# Fbxo46 (F-box only protein 46) in Mus musculus

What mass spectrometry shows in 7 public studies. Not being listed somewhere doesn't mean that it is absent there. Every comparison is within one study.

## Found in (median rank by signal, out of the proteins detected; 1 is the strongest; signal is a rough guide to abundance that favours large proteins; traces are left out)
glomerulus  no. 4900 of 7400 (2 studies, 4300 to 5500)
spinal cord macrophages  no. 5500 of 8400 (1 study)

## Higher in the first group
FOXK1 overexpression vs empty vector, both activated with CD3/CD28 for 48 h — primary CD4+ T cells from mice transduced with a Foxk1 vector vs primary CD4+ T cells from mice transduced with an empty vector — 1.8-fold (n=4)

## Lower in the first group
TLR9 ligand added vs none, in wild-type B cells stimulated with anti-IgM and anti-CD40 — splenic CD23+ B cells from mice, purified and stimulated in vitro — 1.6-fold (n=4)
TLR9 ligand added vs none, in Rock1 knockout B cells stimulated with anti-IgM and anti-CD40 — splenic CD23+ B cells from mice, purified and stimulated in vitro — 1.7-fold (n=4)
anti-CD40 (40 h) vs naive — B cells purified from lymph nodes of adult C57BL/6 mice — 3.5-fold (n=3)
anti-IgM + anti-CD40 + IL-4 (40 h) vs naive — B cells purified from lymph nodes of adult C57BL/6 mice — 2-fold (n=3)

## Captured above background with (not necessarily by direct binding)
Homer1 intrabody-TurboID vs control TurboID — biotinylated proteins captured from hippocampal CA1 pyramidal neurons of mice — quantified only in Homer1-TurboID (n=4)